**Protein abundance in untreated mouse BV2 microglial cells (rows 1–325 of 6181)**

BV2 is an immortalized mouse microglial cell line that is widely used as a stand-in for the brain's resident macrophages. These cells were mock-treated with PBS and serve as the unstimulated baseline in a study of how lipopolysaccharide-driven inflammation relates to the necroptosis effector MLKL and its membrane lipid cofactor PI(4,5)P2. The study finds that MLKL acts as a cation channel, not a large membrane pore, and that PI(4,5)P2 enhances its channel activity. Whole-cell protein extracts were analysed by label-free mass spectrometry.

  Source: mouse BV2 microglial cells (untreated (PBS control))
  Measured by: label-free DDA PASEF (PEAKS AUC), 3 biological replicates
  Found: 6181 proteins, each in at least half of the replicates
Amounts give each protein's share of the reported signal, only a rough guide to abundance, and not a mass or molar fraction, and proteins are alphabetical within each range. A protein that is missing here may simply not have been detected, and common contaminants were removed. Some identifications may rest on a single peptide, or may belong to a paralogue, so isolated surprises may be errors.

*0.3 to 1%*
  Aldoa – Fructose-bisphosphate aldolase A
  Calr – Calreticulin
  Eef1a1 – Elongation factor 1-alpha 1
  Eef2 – Elongation factor 2
  Eif4a1 – Eukaryotic initiation factor 4A-I
  Eno1 – Alpha-enolase
  Gapdh – Glyceraldehyde-3-phosphate dehydrogenase
  H3-3a – Histone H3.3
  H4c1 – Histone H4
  Hnrnpa2b1 – Heterogeneous nuclear ribonucleoproteins A2/B1
  Hnrnpa3 – Heterogeneous nuclear ribonucleoprotein A3
  Hsp90aa1 – Heat shock protein HSP 90-alpha
  Hsp90ab1 – Heat shock protein HSP 90-beta
  Hspa5 – Endoplasmic reticulum chaperone BiP
  Hspa8 – Heat shock cognate 71 kDa protein
  Hspd1 – 60 kDa heat shock protein, mitochondrial
  Ldha – L-lactate dehydrogenase A chain
  Ncl – Nucleolin
  Nme2 – Nucleoside diphosphate kinase B
  Npm1 – Nucleophosmin
  Pgam1 – Phosphoglycerate mutase 1
  Pgk1 – Phosphoglycerate kinase 1
  Pkm – Pyruvate kinase PKM
  Ppia – Peptidyl-prolyl cis-trans isomerase A
  Ptma – Prothymosin alpha
  Rpl17 – Large ribosomal subunit protein uL22
  Rpl4 – Large ribosomal subunit protein uL4
  Rps18 – Small ribosomal subunit protein uS13
  Serbp1 – SERPINE1 mRNA-binding protein 1
  Tpi1 – Triosephosphate isomerase
  Vim – Vimentin

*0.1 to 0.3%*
  Acod1 – Cis-aconitate decarboxylase
  Actn1 – Alpha-actinin-1
  Ahcy – Adenosylhomocysteinase
  Ahsa1 – Activator of 90 kDa heat shock protein ATPase homolog 1
  Aprt – Adenine phosphoribosyltransferase
  Arhgdia – Rho GDP-dissociation inhibitor 1
  Arhgdib – Rho GDP-dissociation inhibitor 2
  Atic – Bifunctional purine biosynthesis protein ATIC
  Atp5f1a – ATP synthase F(1) complex subunit alpha, mitochondrial
  Atp5f1b – ATP synthase F(1) complex catalytic subunit beta, mitochondrial
  Atp5pd – ATP synthase peripheral stalk subunit d, mitochondrial
  Atp6v1a – V-type proton ATPase catalytic subunit A
  Basp1 – Brain acid soluble protein 1
  C1qbp – Complement component 1 Q subcomponent-binding protein, mitochondrial
  Calm1 – Calmodulin-1
  Canx – Calnexin
  Cap1 – Adenylyl cyclase-associated protein 1
  Capg – Macrophage-capping protein
  Caprin1 – Caprin-1
  Cct2 – T-complex protein 1 subunit beta
  Cct3 – T-complex protein 1 subunit gamma
  Cct4 – T-complex protein 1 subunit delta
  Cct6a – T-complex protein 1 subunit zeta
  Cct6b – T-complex protein 1 subunit zeta-2
  Cct7 – T-complex protein 1 subunit eta
  Cct8 – T-complex protein 1 subunit theta
  Cdv3 – Protein CDV3
  Clic1 – Chloride intracellular channel protein 1
  Cltc – Clathrin heavy chain 1
  Coro1a – Coronin-1A
  Dars1 – Aspartate--tRNA ligase, cytoplasmic
  Ddx21 – Nucleolar RNA helicase 2
  Ddx5 – Probable ATP-dependent RNA helicase DDX5
  Eef1b – Elongation factor 1-beta
  Eef1d – Elongation factor 1-delta
  Eef1g – Elongation factor 1-gamma
  Eif2s2 – Eukaryotic translation initiation factor 2 subunit 2
  Eif2s3x – Eukaryotic translation initiation factor 2 subunit 3, X-linked
  Eif3a – Eukaryotic translation initiation factor 3 subunit A
  Eif3b – Eukaryotic translation initiation factor 3 subunit B
  Eif4b – Eukaryotic translation initiation factor 4B
  Eif5a – Eukaryotic translation initiation factor 5A-1
  Eif5a2 – Eukaryotic translation initiation factor 5A-2
  Fbl – rRNA 2'-O-methyltransferase fibrillarin
  Fus – RNA-binding protein FUS
  G3bp1 – Ras GTPase-activating protein-binding protein 1
  Gng2 – Guanine nucleotide-binding protein G(I)/G(S)/G(O) subunit gamma-2
  Got2 – Aspartate aminotransferase, mitochondrial
  Gpi – Glucose-6-phosphate isomerase
  Hdgf – Hepatoma-derived growth factor
  Hmga1 – High mobility group protein HMG-I/HMG-Y
  Hmgb1 – High mobility group protein B1
  Hmgb2 – High mobility group protein B2
  Hnrnpa0 – Heterogeneous nuclear ribonucleoprotein A0
  Hnrnpa1 – Heterogeneous nuclear ribonucleoprotein A1
  Hnrnpf – Heterogeneous nuclear ribonucleoprotein F
  Hnrnpk – Heterogeneous nuclear ribonucleoprotein K
  Hnrnpl – Heterogeneous nuclear ribonucleoprotein L
  Hsp90b1 – Endoplasmin
  Hspa4 – Heat shock 70 kDa protein 4
  Hspa9 – Stress-70 protein, mitochondrial
  Hspe1 – 10 kDa heat shock protein, mitochondrial
  Impdh2 – Inosine-5'-monophosphate dehydrogenase 2
  Ipo5 – Importin-5
  Khdrbs1 – KH domain-containing, RNA-binding, signal transduction-associated protein 1
  Khsrp – Far upstream element-binding protein 2
  Kpnb1 – Importin subunit beta-1
  Lars1 – Leucine--tRNA ligase, cytoplasmic
  Lcp1 – Plastin-2
  Lgals3 – Galectin-3
  Lmna – Prelamin-A/C
  Lrrc20 – Leucine-rich repeat-containing protein 20
  Mdh2 – Malate dehydrogenase, mitochondrial
  Msn – Moesin
  Mybbp1a – Myb-binding protein 1A
  Nap1l1 – Nucleosome assembly protein 1-like 1
  Nolc1 – Nucleolar and coiled-body phosphoprotein 1
  P4hb – Protein disulfide-isomerase
  Pa2g4 – Proliferation-associated protein 2G4
  Pabpc1 – Polyadenylate-binding protein 1
  Pdia3 – Protein disulfide-isomerase A3
  Pfn1 – Profilin-1
  Phb
  Phb2 – Prohibitin-2
  Polr1a – DNA-directed RNA polymerase I subunit RPA1
  Prdx6 – Peroxiredoxin-6
  Prrc2c – Protein PRRC2C
  Psmc3 – 26S proteasome regulatory subunit 6A
  Psmd2 – 26S proteasome non-ATPase regulatory subunit 2
  Rack1 – Small ribosomal subunit protein RACK1
  Rnh1 – Ribonuclease inhibitor
  Rpl10a – Large ribosomal subunit protein uL1
  Rpl11 – Large ribosomal subunit protein uL5
  Rpl12 – Large ribosomal subunit protein uL11
  Rpl15 – Large ribosomal subunit protein eL15
  Rpl18 – Large ribosomal subunit protein eL18
  Rpl21 – Large ribosomal subunit protein eL21
  Rpl23a – Large ribosomal subunit protein uL23
  Rpl26 – Large ribosomal subunit protein uL24
  Rpl27 – Large ribosomal subunit protein eL27
  Rpl28 – Large ribosomal subunit protein eL28
  Rpl3 – Large ribosomal subunit protein uL3
  Rpl30 – Large ribosomal subunit protein eL30
  Rpl5 – Large ribosomal subunit protein uL18
  Rpl6 – Large ribosomal subunit protein eL6
  Rpl7 – Large ribosomal subunit protein uL30
  Rpl7a – Large ribosomal subunit protein eL8
  Rpl8 – Large ribosomal subunit protein uL2
  Rplp0 – Large ribosomal subunit protein uL10
  Rplp2 – Large ribosomal subunit protein P2
  Rps13 – Small ribosomal subunit protein uS15
  Rps14 – Small ribosomal subunit protein uS11
  Rps15a – Small ribosomal subunit protein uS8
  Rps16 – Small ribosomal subunit protein uS9
  Rps19 – Small ribosomal subunit protein eS19
  Rps2 – Small ribosomal subunit protein uS5
  Rps25 – Small ribosomal subunit protein eS25
  Rps28 – Small ribosomal subunit protein eS28
  Rps3 – Small ribosomal subunit protein uS3
  Rps3a – Small ribosomal subunit protein eS1
  Rps4x – Small ribosomal subunit protein eS4
  Rps5 – Small ribosomal subunit protein uS7
  Rps8 – Small ribosomal subunit protein eS8
  Rps9 – Small ribosomal subunit protein uS4
  Rpsa – Small ribosomal subunit protein uS2
  S100a4 – Protein S100-A4
  Set – Protein SET
  Sfpq – Splicing factor, proline- and glutamine-rich
  Shmt2 – Serine hydroxymethyltransferase, mitochondrial
  Slc25a5 – ADP/ATP translocase 2
  Sod1 – Superoxide dismutase [Cu-Zn]
  Srm – Spermidine synthase
  Srsf2 – Serine/arginine-rich splicing factor 2
  Ssb – Lupus La protein homolog
  Stip1 – Stress-induced-phosphoprotein 1
  Sumo1 – Small ubiquitin-related modifier 1
  Syncrip – Heterogeneous nuclear ribonucleoprotein Q
  Tcp1 – T-complex protein 1 subunit alpha
  Thrap3 – Thyroid hormone receptor-associated protein 3
  Tkt – Transketolase
  Tmsb10 – Thymosin beta-10
  Tpt1 – Translationally-controlled tumor protein
  Tubb5 – Tubulin beta-5 chain
  Ube2l3 – Ubiquitin-conjugating enzyme E2 L3
  Ybx1 – Y-box-binding protein 1
  Ywhab – 14-3-3 protein beta/alpha
  Ywhae – 14-3-3 protein epsilon
  Ywhaz – 14-3-3 protein zeta/delta
  Zc3h15 – Zinc finger CCCH domain-containing protein 15

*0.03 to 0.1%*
  Actn4 – Alpha-actinin-4
  Actr3 – Actin-related protein 3
  Aimp1 – Aminoacyl tRNA synthase complex-interacting multifunctional protein 1
  Aimp2 – Aminoacyl tRNA synthase complex-interacting multifunctional protein 2
  Ak2 – Adenylate kinase 2, mitochondrial
  Anp32e – Acidic leucine-rich nuclear phosphoprotein 32 family member E
  Anxa2 – Annexin A2
  Apex1 – DNA repair nuclease/redox regulator APEX1
  Arpc1b – Actin-related protein 2/3 complex subunit 1B
  Arrb2 – Beta-arrestin-2
  Ccdc87 – Coiled-coil domain-containing protein 87
  Cct5 – T-complex protein 1 subunit epsilon
  Cfl1 – Cofilin-1
  Cox4i1 – Cytochrome c oxidase subunit 4 isoform 1, mitochondrial
  Cox5a – Cytochrome c oxidase subunit 5A, mitochondrial
  Cpox – Oxygen-dependent coproporphyrinogen-III oxidase, mitochondrial
  Csnk2b – Casein kinase II subunit beta
  Cstb – Cystatin-B
  Cyb5b – Cytochrome b5 type B
  Cyb5r3 – NADH-cytochrome b5 reductase 3
  Daam1 – Disheveled-associated activator of morphogenesis 1
  Dbi – Acyl-CoA-binding protein
  Dhx9 – ATP-dependent RNA helicase A
  Eif2s1 – Eukaryotic translation initiation factor 2 subunit 1
  Eif2s3y – Eukaryotic translation initiation factor 2 subunit 3, Y-linked
  Eif3c – Eukaryotic translation initiation factor 3 subunit C
  Eif3j1 – Eukaryotic translation initiation factor 3 subunit J-A
  Eif4e – Eukaryotic translation initiation factor 4E
  Eif4g1 – Eukaryotic translation initiation factor 4 gamma 1
  Eif5 – Eukaryotic translation initiation factor 5
  Eif5b – Eukaryotic translation initiation factor 5B
  Eif6 – Eukaryotic translation initiation factor 6
  Eprs1 – Bifunctional glutamate/proline--tRNA ligase
  Erh – Enhancer of rudimentary homolog
  Exoc2 – Exocyst complex component 2
  Fabp5 – Fatty acid-binding protein 5
  Fasn – Fatty acid synthase
  Fkbp3 – Peptidyl-prolyl cis-trans isomerase FKBP3
  Fkbp4 – Peptidyl-prolyl cis-trans isomerase FKBP4
  G6pdx – Glucose-6-phosphate 1-dehydrogenase X
  Gdi2 – Rab GDP dissociation inhibitor beta
  Gls – Glutaminase kidney isoform, mitochondrial
  Glud1 – Glutamate dehydrogenase 1, mitochondrial
  Gsn – Gelsolin
  Gsto1 – Glutathione S-transferase omega-1
  H2az1 – Histone H2A.Z
  Hdlbp – Vigilin
  Hnrnpab – Heterogeneous nuclear ribonucleoprotein A/B
  Hnrnpc – Heterogeneous nuclear ribonucleoproteins C1/C2
  Hnrnph1 – Heterogeneous nuclear ribonucleoprotein H
  Hnrnpm – Heterogeneous nuclear ribonucleoprotein M
  Hnrnpu – Heterogeneous nuclear ribonucleoprotein U
  Ide – Insulin-degrading enzyme
  Idh2 – Isocitrate dehydrogenase [NADP], mitochondrial
  Idh3a – Isocitrate dehydrogenase [NAD] subunit alpha, mitochondrial
  Ik – Protein Red
  Immt – MICOS complex subunit Mic60
  Ipo7 – Importin-7
  Knop1 – Lysine-rich nucleolar protein 1
  Lyar – Cell growth-regulating nucleolar protein
  Mapre1 – Microtubule-associated protein RP/EB family member 1
  Mat2a – S-adenosylmethionine synthase isoform type-2
  Mcm2 – DNA replication licensing factor MCM2
  Mcm5 – DNA replication licensing factor MCM5
  Mcm6 – DNA replication licensing factor MCM6
  Mtap – S-methyl-5'-thioadenosine phosphorylase
  Mthfd1 – C-1-tetrahydrofolate synthase, cytoplasmic
  Mthfd1l – Monofunctional C1-tetrahydrofolate synthase, mitochondrial
  Myh9 – Myosin-9
  Myo7b – Unconventional myosin-VIIb
  Naa15 – N-alpha-acetyltransferase 15, NatA auxiliary subunit
  NARS1
  Nck1 – SH2/SH3 adapter protein Nck1
  Nme1 – Nucleoside diphosphate kinase A
  Nono – Non-POU domain-containing octamer-binding protein
  Nsfl1c – NSFL1 cofactor p47
  Nudc – Nuclear migration protein nudC
  Ola1 – Obg-like ATPase 1
  Paics – Bifunctional phosphoribosylaminoimidazole carboxylase/phosphoribosylaminoimidazole succinocarboxamide synthetase
  Pdcd5 – Programmed cell death protein 5
  Pds5a – Sister chromatid cohesion protein PDS5 homolog A
  Pgd – 6-phosphogluconate dehydrogenase, decarboxylating
  Plec – Plectin
  Pnn – Pinin
  Ppa1 – Inorganic pyrophosphatase
  Ppid – Peptidyl-prolyl cis-trans isomerase D
  Ppp2ca – Serine/threonine-protein phosphatase 2A catalytic subunit alpha isoform
  Ppp2r1a – Serine/threonine-protein phosphatase 2A 65 kDa regulatory subunit A alpha isoform
  Prdx1 – Peroxiredoxin-1
  Prep – Prolyl endopeptidase
  Prpf19 – Pre-mRNA-processing factor 19
  Prpf8 – Pre-mRNA-processing-splicing factor 8
  Psma1 – Proteasome subunit alpha type-1
  Psmc1 – 26S proteasome regulatory subunit 4
  Qars1 – Glutamine--tRNA ligase
  Rab3gap1 – Rab3 GTPase-activating protein catalytic subunit
  Ranbp1 – Ran-specific GTPase-activating protein
  Rars1 – Arginine--tRNA ligase, cytoplasmic
  Rbm3 – RNA-binding protein 3
  Rbm8a – RNA-binding protein 8A
  Rhoa – Transforming protein RhoA
  Rpl10 – Large ribosomal subunit protein uL16
  Rpl13 – Large ribosomal subunit protein eL13
  Rpl18a – Large ribosomal subunit protein eL20
  Rpl19 – Large ribosomal subunit protein eL19
  Rpl23 – Large ribosomal subunit protein uL14
  Rpl27a – Large ribosomal subunit protein uL15
  Rpl29 – Large ribosomal subunit protein eL29
  Rpl32 – Large ribosomal subunit protein eL32
  Rpl34 – Large ribosomal subunit protein eL34
  Rpl36a – Large ribosomal subunit protein eL42
  Rpl39 – Large ribosomal subunit protein eL39
  Rpn1 – Dolichyl-diphosphooligosaccharide--protein glycosyltransferase subunit 1
  Rps20 – Small ribosomal subunit protein uS10
  Rps26 – Small ribosomal subunit protein eS26
  Rps29 – Small ribosomal subunit protein uS14
  Rps6 – Small ribosomal subunit protein eS6
  Rps7 – Small ribosomal subunit protein eS7
  Rsl1d1 – Ribosomal L1 domain-containing protein 1
  Ruvbl1 – RuvB-like 1
  S100a10 – Protein S100-A10
  Septin11 – Septin-11
  Sf1 – Splicing factor 1
  Sh3bgrl – Adapter Sh3bgrl
  Slc25a16 – Solute carrier family 25 member 16
  Smc2 – Structural maintenance of chromosomes protein 2
  Snrnp70 – U1 small nuclear ribonucleoprotein 70 kDa
  Soat1 – Sterol O-acyltransferase 1
  Srrt – Serrate RNA effector molecule homolog
  Strap – Serine-threonine kinase receptor-associated protein
  Tagln2 – Transgelin-2
  Tbc1d13 – TBC1 domain family member 13
  Tnpo1 – Transportin-1
  Top1 – DNA topoisomerase 1
  Tp53 – Cellular tumor antigen p53
  Tpp1 – Tripeptidyl-peptidase 1
  Trim28 – Transcription intermediary factor 1-beta
  U2af1 – Splicing factor U2AF 35 kDa subunit
  Uba1 – Ubiquitin-like modifier-activating enzyme 1
  Usp14 – Ubiquitin carboxyl-terminal hydrolase 14
  Vapa – Vesicle-associated membrane protein-associated protein A
  Vars1 – Valine--tRNA ligase
  Vcp – Transitional endoplasmic reticulum ATPase
  Wwp2 – NEDD4-like E3 ubiquitin-protein ligase WWP2
  Ybx3 – Y-box-binding protein 3

Glycolytic enzymes such as enolase, pyruvate kinase, GAPDH, phosphoglycerate kinase and lactate dehydrogenase A lead the list, along with HSP90, HSP70 and HSP60 chaperones, translation elongation factors and ribosomal proteins, as expected for a fast-growing cultured line. Myeloid character is visible in galectin-3 (Mac-2) near the top, and the macrophage marker F4/80 (Adgre1) is detected at much lower levels.